# Mus musculus Ttc1 (Tetratricopeptide repeat protein 1) [Q91Z38]

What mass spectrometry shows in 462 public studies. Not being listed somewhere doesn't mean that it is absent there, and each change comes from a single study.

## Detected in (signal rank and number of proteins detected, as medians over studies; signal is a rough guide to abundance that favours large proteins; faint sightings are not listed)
E0771 cells | #600 of 6000 (1 study)
bone marrow inflammatory monocytes | #1100 of 6700 (1 study)
intestinal crypts | #850 of 4100 (1 study)
morula | #900 of 4300 (2 studies, 790 to 1000)
ML-1 cells | #1100 of 7000 (1 study)
blastocyst | #920 of 4400 (3 studies, 880 to 1200)
Renca cells | #460 of 920 (1 study)
mini-oocytes | #1200 of 6000 (1 study)
spinal cord neural stem cells | #1100 of 5400 (1 study)
pancreatic cancer organoids | #1100 of 5100 (1 study)
IMG microglial cells | #1500 of 7700 (2 studies, 1300 to 1600)
NSC-34 cells | #1300 of 6300 (1 study)
immortalized bone marrow-derived macrophages | #1200 of 4400 (5 studies, 1000 to 2600)
lung fibroblasts | #1500 of 7100 (1 study)
BMA3.1A7 cells | #1300 of 5500 (1 study)
MH22a cells | #1400 of 6300 (1 study)
midbrain | #1300 of 5100 (1 study)
muscle stem cells | #1500 of 6900 (1 study)
mast cells | #1500 of 6600 (1 study)
CGR8 cells | #1500 of 6000 (1 study)
peripheral nerve | #1100 of 2900 (1 study)
B16 cells | #1500 of 5600 (1 study)
pancreatic cancer cells | #1700 of 7100 (1 study)
MEF cells | #1400 of 5100 (1 study)
BV-2 cells | #1600 of 6200 (3 studies, 1400 to 1700)
dorsal root ganglion | #1800 of 7900 (3 studies, 1700 to 3700)
hepatoma cells | #1900 of 8600 (1 study)
8-cell embryo | #1300 of 3900 (2 studies, 1100 to 1400)
pluripotent stem cells | #1700 of 7000 (1 study)
astrocytes | #1700 of 6800 (2 studies, 1500 to 2000)
Neuro-2a cells | #1700 of 6900 (3 studies, 1500 to 1800)
B16-F10 cells | #1800 of 7400 (1 study)
late 2-cell embryo | #1600 of 5200 (2 studies, 1100 to 2100)
neuroblastoma tumor | #2000 of 8200 (2 studies, 1400 to 2600)
C2C12 cells | #1700 of 6100 (2 studies, 1200 to 2200)
hypothalamus | #1800 of 6200 (6 studies, 1200 to 2600)
MPC3 cells | #1100 of 2500 (1 study)
renal proximal tubule cells | #1000 of 2000 (1 study)
full-grown oocytes | #1300 of 3200 (2 studies, 1200 to 1400)
cortical neurons | #1800 of 5800 (6 studies, 1300 to 3200)
small cell lung cancer cells | #1800 of 5700 (1 study)
hepatocytes | #1800 of 5800 (2 studies, 1300 to 2400)
late 1-cell embryo | #1700 of 5200 (2 studies, 1500 to 2000)
soleus muscle | #1500 of 3800 (2 studies, 1300 to 1700)
Pfa1 cells | #1600 of 4100 (1 study)
cortex | #1800 of 5400 (2 studies, 1000 to 2700)
thalamus | #2400 of 8800 (1 study)
oocytes | #1500 of 3700 (3 studies, 1200 to 2500)
podocytes | #2200 of 7400 (1 study)
J774A.1 cells | #2000 of 5900 (1 study)
cerebellum | #2000 of 6000 (7 studies, 1300 to 3400)
skin fibroblasts | #1900 of 5400 (1 study)
MII oocytes | #1900 of 5200 (2 studies, 1400 to 2400)
1-cell embryo | #1300 of 2500 (1 study)
ventral tegmental area | #1500 of 3200 (1 study)
embryonic stem cells | #1900 of 5000 (24 studies, middle half 1400 to 2500)
sciatic nerve | #2000 of 5500 (6 studies, 1300 to 3000)
embryonic fibroblasts | #2100 of 5900 (20 studies, middle half 1600 to 2500)
cardiac outflow tract | #2100 of 6200 (1 study)
NCU10K cells | #1600 of 3600 (1 study)
cerebral cortex | #2200 of 6500 (10 studies, middle half 2100 to 2800)
Ba/F3 cells | #1800 of 4300 (2 studies)
embryonic cerebral cortex | #2200 of 6200 (2 studies, 2100 to 2300)
mIMCD-3 cells | #2000 of 5100 (2 studies, 1600 to 2400)
Hepa 1-6 cells | #2200 of 6100 (2 studies, 2000 to 2400)
activated T cells | #1300 of 2300 (1 study)
C2C12 myoblasts | #1200 of 1700 (1 study)
LM3 cells | #2100 of 5800 (1 study)
N9 microglia | #2300 of 6300 (1 study)
embryo | #2100 of 5400 (2 studies, 1100 to 3100)
CD8+ T cells | #2300 of 6700 (12 studies, middle half 1800 to 2600)
NIH-3T3 cells | #2100 of 5300 (6 studies, 1700 to 2800)
cortical astrocytes | #2300 of 6500 (1 study)
frontal cortex | #2100 of 5400 (2 studies, 2100 to 2200)
cytotoxic T cells | #2300 of 6600 (5 studies, 2100 to 3800)
thoracic aorta | #2600 of 7900 (1 study)
olfactory bulb | #2100 of 5200 (2 studies, 1700 to 2600)
bone marrow-derived macrophages | #2300 of 6200 (8 studies, middle half 1700 to 2600)
lens | #1600 of 3100 (2 studies, 1600 to 1700)
pancreatic epithelial cells | #2200 of 5400 (1 study)
blood progenitor cells | #2700 of 8300 (1 study)
Hoxb8-derived macrophages | #2200 of 5100 (2 studies, 2000 to 2400)
Hoxb8 progenitor cells | #2100 of 4800 (1 study)
intestine | #2700 of 7600 (3 studies, 1700 to 2800)
quadriceps muscle | #1700 of 3100 (1 study)
reticulocytes | #1400 of 2000 (1 study)
muscle-tendon junction | #1800 of 3400 (1 study)
striatum | #2400 of 5700 (7 studies, 1400 to 3400)
colon epithelial cells | #2400 of 5800 (2 studies, 1800 to 3000)
retina | #2100 of 4500 (7 studies, 1300 to 2800)
testis | #2700 of 7200 (5 studies, 2600 to 3700)
corpus callosum | #2300 of 5100 (2 studies, 1600 to 2900)
colon | #3000 of 8800 (3 studies, 2400 to 3500)
hippocampal neurons | #2700 of 7300 (2 studies, 1700 to 3700)
prefrontal cortex | #2400 of 5600 (4 studies, 1800 to 2800)
spinal cord | #1900 of 3500 (3 studies, 1100 to 2100)
RAW264.7 cells | #2300 of 5100 (4 studies, 1700 to 2900)
oocytes and preimplantation embryos | #1700 of 2600 (1 study)
Th2 cells | #2700 of 7200 (2 studies, 2700 to 2800)
peritoneal macrophages | #2700 of 6800 (1 study)
spleen T cells | #1900 of 3300 (1 study)
brain | #2400 of 5600 (35 studies, middle half 2000 to 3000)
gastruloids | #2300 of 5000 (1 study)
bone marrow | #2900 of 7600 (2 studies, 2000 to 3700)
epididymal white adipose tissue | #2600 of 6200 (3 studies, 2600 to 3000)
lymph node T cells | #2700 of 7000 (1 study)
spermatocytes | #2800 of 7000 (1 study)
Pfa1 embryonic fibroblasts | #1700 of 2800 (1 study)
nucleus accumbens | #2400 of 5400 (1 study)
pancreas | #2900 of 7400 (2 studies, 2300 to 3500)
AML12 cells | #2100 of 4100 (3 studies, 1800 to 2200)
diaphragm | #2600 of 6100 (1 study)
brown adipose tissue | #2600 of 6000 (5 studies, 2200 to 3900)
LLC cells | #2500 of 5500 (1 study)
cultured microglia | #2900 of 7000 (1 study)
neural stem cells | #2200 of 4000 (3 studies, 2100 to 2600)
adipose tissue | #2800 of 6500 (1 study)
mammary xenograft tumor (Homo sapiens with Mus musculus) | #3100 of 8100 (1 study)
liver sinusoidal endothelial cells | #2800 of 6500 (1 study)
preCFU-E bone marrow progenitors | #2300 of 4400 (1 study)
hippocampus | #2500 of 5200 (25 studies, middle half 2200 to 2800)
fibroblasts | #2800 of 6400 (2 studies, 2500 to 3200)
brain endothelial cells | #2800 of 6400 (2 studies, 2500 to 3100)
fetal liver HSPCs | #2200 of 3800 (1 study)
embryo head | #3100 of 7400 (1 study)
preMegE bone marrow progenitors | #2300 of 4200 (1 study)
B cells | #3000 of 6800 (2 studies, 2600 to 3300)
thymus | #3200 of 7900 (2 studies, 3100 to 3300)
brainstem | #2600 of 5000 (2 studies, 2300 to 2800)
pericytes | #2600 of 5000 (1 study)
T cells | #3000 of 6800 (2 studies, 2100 to 4000)
round spermatids | #2900 of 6100 (2 studies)
forebrain | #3200 of 7600 (1 study)
skeletal muscle | #2300 of 3800 (7 studies, 1700 to 3100)
heart left ventricle | #2400 of 4200 (1 study)
liver-recruited macrophages | #2500 of 4600 (1 study)
MutuDC cells | #3000 of 6400 (1 study)
MIN6 cells | #3400 of 8300 (1 study)
neocortex | #2700 of 5100 (1 study)
natural killer cells | #2600 of 4600 (2 studies, 2100 to 3000)
peritoneal exudate cells | #2600 of 4700 (1 study)
posterior presomitic mesoderm | #3300 of 7400 (1 study)
calvarial osteoblasts | #2700 of 4800 (1 study)
glomerulus | #3000 of 6300 (3 studies, 2000 to 3300)
kidney glomerulus | #3600 of 8800 (1 study)
head | #2900 of 5800 (1 study)
CD4+ T cells | #3300 of 7100 (7 studies, 1800 to 3700)
granulosa cells | #2200 of 3200 (1 study)
left ventricle | #2800 of 5100 (2 studies, 2500 to 3000)
cortical neurons (Mus musculus with West Nile virus) | #2700 of 4800 (1 study)
cultured hippocampal neurons | #2600 of 4400 (1 study)
gastrocnemius muscle | #2700 of 4700 (2 studies, 2200 to 3200)
activated splenocytes | #2800 of 5000 (1 study)
spermatogonia | #3400 of 7300 (1 study)
gonadal white adipocytes | #3500 of 7600 (1 study)
CLU177 cells | #2600 of 4100 (1 study)
spleen | #3500 of 7500 (9 studies, middle half 2400 to 4000)
left atrium | #2900 of 5500 (1 study)
spinal cord stem cell cultures | #2800 of 4900 (1 study)
colon (Mus musculus with Citrobacter rodentium) | #2700 of 4700 (1 study)
ovary | #3300 of 6900 (2 studies, 2900 to 3800)
heart | #2800 of 4800 (12 studies, middle half 2200 to 3400)
microglia | #3100 of 6000 (5 studies, 2200 to 3500)
small intestine epithelium | #2800 of 4900 (1 study)
stomach | #3500 of 7700 (3 studies, 3300 to 4300)
hippocampal CA pyramidal cell layer | #2500 of 3800 (1 study)
bEnd.3 cells | #3000 of 5300 (2 studies, 2500 to 3400)
KPK cells | #2500 of 3700 (1 study)
retinal progenitor cells | #2800 of 4700 (1 study)
lung adenocarcinoma cells | #3100 of 5500 (1 study)
naive CD8+ T cells | #2800 of 4700 (2 studies)
lung | #3300 of 6500 (10 studies, middle half 2400 to 3800)
kidney | #3400 of 6800 (9 studies, middle half 3200 to 3900)
liver | #3200 of 5900 (41 studies, middle half 2600 to 3500)
pancreatic islets | #3500 of 7200 (4 studies, 2300 to 4800)
inhibitory forebrain neurons | #2600 of 3800 (1 study)
femur | #3300 of 6200 (1 study)
activated CD4+ T cells | #2800 of 4400 (1 study)
kidney medullary cells | #2700 of 4200 (1 study)
iKras PDAC cells | #3000 of 5100 (1 study)
anterior presomitic mesoderm | #3600 of 7500 (1 study)
lung tumor | #3100 of 5500 (1 study)
dentate gyrus granule cell layer | #2600 of 3700 (1 study)
hematopoietic progenitor cells | #3400 of 6600 (1 study)
sublingual gland | #2600 of 3900 (1 study)
right atrium | #3100 of 5500 (1 study)
AML cells | #3200 of 5600 (1 study)
bone marrow pro/pre-B cells | #2800 of 4200 (1 study)
paw skin | #3600 of 6900 (2 studies)
somites | #3800 of 7500 (1 study)
glomeruli | #4300 of 9700 (1 study)
cecum | #2800 of 4200 (1 study)
cortico-hippocampal neurons | #2800 of 4000 (1 study)
marginal zone B cells | #3100 of 4900 (1 study)
splenic marginal zone B cells | #3100 of 4900 (1 study)
primary myoblasts | #3400 of 6000 (1 study)
neural retina | #3500 of 6200 (2 studies, 2900 to 4100)
visceral adipose tissue | #3500 of 6300 (2 studies, 2700 to 4400)
right ventricle | #3200 of 5000 (2 studies, 2900 to 3400)
subcutaneous white adipose tissue | #3800 of 7100 (2 studies, 3300 to 4200)
activated B cells | #3900 of 7800 (2 studies, 2900 to 5000)
Paneth cells (Mus musculus with Salmonella enterica) | #3000 of 4600 (1 study)
immortalized macrophages | #3200 of 4900 (1 study)
Paneth cells | #3100 of 4600 (1 study)
γδT17 cells | #3600 of 6100 (1 study)
spleen B cells | #3500 of 5900 (2 studies, 3000 to 4000)
pelvis | #3600 of 6100 (1 study)
splenic red pulp macrophages | #3700 of 6400 (1 study)
small intestine | #3300 of 5200 (1 study)
kidney tubules | #3700 of 6600 (1 study)
cancer-associated fibroblasts | #3400 of 5500 (1 study)
aorta | #3200 of 4800 (1 study)
C2C12 myotubes | #3500 of 5400 (2 studies, 2100 to 4800)
forearm bone | #3800 of 6400 (1 study)
subcutaneous adipose tissue | #4700 of 8700 (1 study)
gonadal adipose tissue | #4000 of 6400 (1 study)
large intestine | #4500 of 7300 (1 study)
colon epithelium (Mus musculus with Citrobacter rodentium) | #4400 of 6300 (1 study)
spinal cord macrophages | #5400 of 8400 (1 study)
primary neurons | #5900 of 9200 (1 study)

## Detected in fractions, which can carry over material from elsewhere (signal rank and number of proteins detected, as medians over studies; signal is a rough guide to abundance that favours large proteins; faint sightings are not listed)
small intestinal epithelial cells, cytosol | #1100 of 4900 (1 study)
mesothelial cells, cytosol | #1200 of 4200 (1 study)
C2C12 cells, cytoplasm | #1900 of 6900 (1 study)
bone marrow, cytoplasm | #2000 of 7300 (1 study)
cerebral cortex, synaptoneurosomes | #2300 of 8600 (1 study)

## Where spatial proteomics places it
cytosol | E14TG2a cells
actin-binding proteins | cortical neurons

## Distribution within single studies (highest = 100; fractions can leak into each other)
BV-2 cells 100, cultured microglia 29, microglia 15
brain 100, liver 48, kidney 47
skeletal muscle 100, heart 96, small intestine 87, liver 78, down to large intestine 34
dorsal root ganglion 100, sciatic nerve 80, dorsal spinal cord 56, paw skin 30
fractions of neural stem cells: cytosol 100, whole 81, nucleus 19
fractions of 4T1 cells: 2800 g pellet 100, large extracellular vesicles 64, blebbisomes 45, small extracellular vesicles 31, down to motile vesicles 28

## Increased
LPS + IL-4 stimulation vs naive — primary B cells from mouse lymph nodes, activated in culture — 1.6x (n=3)
LPS and IL-4 (24 h) vs naive — CD19+ B cells sorted from lymph nodes of adult C57BL/6 mice — 1.7x (n=3)
anti-CD40 + IL-4 (40 h) vs naive — B cells purified from lymph nodes of adult C57BL/6 mice — 1.7x (n=3)
anti-IgM (40 h) vs naive — B cells purified from lymph nodes of adult C57BL/6 mice — 1.7x (n=3)
anti-IgM + anti-CD40 (40 h) vs naive — B cells purified from lymph nodes of adult C57BL/6 mice — 1.9x (n=3)
anti-IgM + anti-CD40 + IL-4 (40 h) vs naive — B cells purified from lymph nodes of adult C57BL/6 mice — 1.9x (n=3)
anti-IgM + IL-4 (40 h) vs naive — B cells purified from lymph nodes of adult C57BL/6 mice — 1.7x (n=3)
ZNG1 mutant vs wild type, both with Beng50 — cultured mouse cells with mutant ZNG1 vs cultured mouse cells with wild-type ZNG1 — 1.5x (n=4)
day 3 vs day 0 of reprogramming, CYLD-deficient — mouse embryonic fibroblasts and early iPSC colonies during reprogramming with Yamanaka factors — 2.6x (n=3)
2iL to serum/LIF for 7 days vs 2iL — mouse E14Tg2a embryonic stem cells — 1.6x (n=3)
heterozygous Chchd10 mutant knock-in vs wild type — heart tissue of mice — 1.7x (n=4)
LPS (6 h) vs untreated — immortalized mouse macrophages (wild type) — 1.9x (n=3)
wild-type Citrobacter rodentium infection vs uninfected — intestinal epithelial cells isolated from the colon of mice — 1.5x (n=2)
hepatocyte-specific Atg7 knockout vs control — cytoplasmic fraction of livers from 3-month-old C57BL/6 mice — 2.2x
IL-4 vs untreated — cultured primary mouse mast cells — 1.8x (n=4)
IL-4 and IL-33 vs untreated — cultured primary mouse mast cells — 1.5x (n=4)
round spermatids vs late diplotene spermatocytes — sorted male germ cells from mouse testis — 1.8x (n=3)
p300/CBP double knockout (day 3) vs wild type — tibialis anterior skeletal muscle of adult mice — 1.4x (n=3)
p300/CBP double knockout (day 5) vs wild type — tibialis anterior skeletal muscle of adult mice — 1.4x (n=3)

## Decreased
rapamycin vs no rapamycin, both with anti-IgM + anti-CD40 + IL-4 — primary B cells from mouse lymph nodes, activated in culture — 1.7x (n=3)
Ant2 knockout vs wild type — CD8 T cells from spleen of mice — quantified only in Wild type (n=5)
wild-type C. rodentium-attached cells (6 dpi) vs uninfected — EpCAM+ colonic epithelial cells sorted from distal colon of C57BL/6 mice — 1.8x (n=3)
CRM12 C. rodentium-attached cells (6 dpi) vs uninfected — EpCAM+ colonic epithelial cells sorted from distal colon of C57BL/6 mice — 2.2x (n=3)
C. rodentium-attached vs non-attached cells, wild-type infection at 6 dpi — EpCAM+ colonic epithelial cells sorted from distal colon of C57BL/6 mice — 1.6x (n=3)
C. rodentium-attached vs non-attached cells, CRM12 infection at 6 dpi — EpCAM+ colonic epithelial cells sorted from distal colon of C57BL/6 mice — 2x (n=3)
HFpEF (high-fat diet + L-NAME) vs control diet — hearts (ventricular tissue) of adult male C57BL/6 mice — 3.3x (n=5)
day 4 neutrophils vs day 0 progenitors, control cells — neutrophils differentiated from mouse Hoxb8 cells for 4 days vs mouse Hoxb8 cell-derived progenitors, before differentiation — 4x (n=3)
p62 T352A knock-in vs p62 wild type, both with hepatocyte Atg7 knockout — cytoplasmic fraction of livers from 3-month-old C57BL/6 mice — 1.9x
24 h 2D culture of primary hepatocytes vs whole liver — primary hepatocytes isolated from liver of adult male C57BL/6NTac mice and 2D-cultured vs liver of adult male C57BL/6NTac mice — 2.7x (n=8)

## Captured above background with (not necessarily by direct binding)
astrocyte TurboID pull-down vs tdTomato control pull-down, both PBS-injected — streptavidin pull-downs of biotinylated proteins from cortex of adult mice with astrocyte-specific AAV expression — 2.8x (n=3)
astrocyte TurboID pull-down vs tdTomato control pull-down, both LPS-injected — streptavidin pull-downs of biotinylated proteins from cortex of adult mice with astrocyte-specific AAV expression — 7.5x (n=3)
wild-type bait pull-down vs control pull-down — affinity pull-downs from cultured mouse cells — quantified only in wild-type bait (n=3)
Advillin-Cre TurboID vs Cre-negative control, both given biotin water — streptavidin pull-downs from L3-L5 dorsal root ganglia of adult mice fed biotin water — 7x (n=8)
ATG7(2) pull-down vs empty vector pull-down — anti-FLAG pull-downs from Atg7 knockout mouse embryonic fibroblasts — 2.5x (n=3)
anti-α5 IP vs anti-Gria2/3 control IP — immunoprecipitates from mouse hippocampus extract — 2.2x (n=4)
anti-Neuroligin 2 IP vs anti-Gria2/3 control IP — immunoprecipitates from mouse hippocampus extract — 2.1x (n=4)

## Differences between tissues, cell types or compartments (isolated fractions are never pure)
MoVes vs large EVs — extracellular vesicles from mouse 4T1 breast cancer cells — 2.7x lower (n=3)
isolated brain endothelial cells vs full brain tissue — Mus musculus — 1.6x lower (n=4)
dorsal spinal cord vs dorsal root ganglia — Mus musculus — 1.7x lower (n=6)
nuclear extract vs cytosolic fraction — fractions of E14 mouse embryonic stem cells — 4.2x lower (n=2)
kidney vs brain — Mus musculus — 2.1x lower (n=2)
liver vs brain — Mus musculus — 2.1x lower (n=2)
nucleus vs whole cell input — mouse neural stem cells — 4.3x lower (n=4)
nucleus vs cytosol — mouse neural stem cells — 5.1x lower (n=4)
tendon vs central muscle — soleus muscle of mice, dissected into parts — 2.3x lower (n=4)
tendon vs muscle-tendon junction — soleus muscle of mice, dissected into parts — 2.3x lower (n=4)

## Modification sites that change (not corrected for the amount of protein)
S30 phosphorylation (Q91Z38): insulin (100 nM, 10 min) vs no insulin, in control cells — mouse 3T3-L1 adipocytes differentiated in culture — 6.4x higher (n=6)
S30 phosphorylation (Q91Z38): insulin (100 nM, 10 min) vs no insulin, in antimycin A-treated cells — mouse 3T3-L1 adipocytes differentiated in culture — 4x higher (n=4)
S30 phosphorylation (Q91Z38): chronic insulin vs untreated, both insulin-stimulated — mouse 3T3-L1 adipocytes differentiated in culture — 2.1x lower (n=4)
S30 phosphorylation (Q91Z38): etoposide (0.5 µM, 4 h) vs untreated — mouse embryonic stem cells grown in SILAC medium — 3.8x lower (n=2)
S69 phosphorylation (Q91Z38): chronic insulin vs untreated, both insulin-stimulated — mouse 3T3-L1 adipocytes differentiated in culture — 2.1x higher (n=4)
S69 phosphorylation (Q91Z38): high KCl (56 mM, 5 min) vs low KCl (5.6 mM, 5 min) — cultured hippocampal neurons from mouse embryos (DIV21) — 1.5x higher (n=4)
S69 phosphorylation (Q91Z38): 32 °C vs 37 °C, both in 350 mOsm/l medium — quiescent primary lung fibroblasts from mice, grown to confluence in culture — 1.6x lower (n=2)